ADP-glucose

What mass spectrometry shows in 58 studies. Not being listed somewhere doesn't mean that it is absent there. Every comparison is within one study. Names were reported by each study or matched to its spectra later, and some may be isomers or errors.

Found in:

- infected red blood cells (Plasmodium falciparum with Homo sapiens): 10 studies
- liver (Mus musculus): 5 studies
- cultured cells (Synechococcus elongatus): 5 studies
- cultured cells (Escherichia coli): 2 studies
- frontal cortex (Mus musculus): 2 studies
- milk (Capra hircus): 1 study
- pancreas (Homo sapiens): 1 study
- keratinocytes (Homo sapiens): 1 study
- melanoma cells (Homo sapiens): 1 study
- red blood cells (Homo sapiens): 1 study
- HT-1080 cells (Homo sapiens): 1 study
- HaCaT cells (Homo sapiens): 1 study
- liver (Homo sapiens): 1 study
- primary tumor (Homo sapiens): 1 study
- metastatic tumor (Homo sapiens): 1 study
- U2OS cells (Homo sapiens): 1 study
- MIA PaCa-2 cells (Homo sapiens): 1 study
- IMR-90 cells (Homo sapiens): 1 study
- HEK293 cells (Homo sapiens): 1 study
- lymphoblastoid cell lines (Homo sapiens): 1 study
- neural progenitor cells (Homo sapiens): 1 study
- iPSC-derived forebrain neurons (Homo sapiens): 1 study
- iPSC-derived forebrain excitatory neurons (Homo sapiens): 1 study
- cecal contents (Mesocricetus auratus): 1 study
- NIH-3T3 cells (Mus musculus): 1 study
- blood plasma (Mus musculus): 1 study
- kidney cortex (Mus musculus): 1 study
- quadriceps muscle (Mus musculus): 1 study
- intestinal organoids (Mus musculus): 1 study
- podocytes (Mus musculus): 1 study
- brown adipose tissue (Mus musculus): 1 study
- CD4+ T cells (Mus musculus): 1 study
- stress erythroid progenitors (Mus musculus): 1 study
- hematopoietic stem and progenitor cells (Mus musculus): 1 study
- lung (Mus musculus): 1 study
- kidney (Mus musculus): 1 study
- cecal contents (Mus musculus): 1 study
- heart (Mus musculus): 1 study
- gastrocnemius muscle (Mus musculus): 1 study
- extensor digitorum longus muscle (Mus musculus): 1 study
- soleus muscle (Mus musculus): 1 study
- 3T3-L1 cells (Mus musculus): 1 study
- astrocytes (Mus musculus): 1 study
- cultured cells (Plasmodium falciparum): 1 study
- infected red blood cells (Plasmodium falciparum): 1 study
- right atrium (Rattus norvegicus): 1 study
- INS-1 832/13 cells (Rattus norvegicus): 1 study
- cultured cells (Synechococcus sp. PCC 7002): 1 study

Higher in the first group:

- OgdA/SsaD succinate-producing strain vs wild type — Synechococcus elongatus PCC 11801 cells grown at 1% CO2 — 2.3x (n=3)
- OgdA/SsaD/PEPC succinate-producing strain vs wild type — Synechococcus elongatus PCC 11801 cells grown at 1% CO2 — 1.9x (n=3)
- high-fat diet with 1.5% BHA vs high-fat diet alone — liver of adult male and female C57BL/6J mice — 2.1x (n=14)
- 25 min ischemia with 30 min reperfusion vs non-ischemic control — right atrial tissue of ex vivo Langendorff-perfused rat hearts — 3.3x (n=3)

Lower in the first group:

- P. falciparum-infected vs uninfected red blood cells, both untreated — magnetically purified Plasmodium falciparum 3D7 trophozoite-infected human red blood cells vs uninfected human red blood cells — 3.5x (n=3, technical repeats)